**mig-5 – Aldo-keto reductase family 1 member C13, Neurospora crassa**

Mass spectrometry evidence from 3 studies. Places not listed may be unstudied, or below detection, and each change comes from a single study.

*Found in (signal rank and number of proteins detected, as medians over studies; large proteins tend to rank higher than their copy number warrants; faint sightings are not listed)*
conidia	#770 of 3600 (1 study)
mycelium	#870 of 3600 (1 study)
cultured cells	#1300 of 3200 (2 studies, 830 to 1800)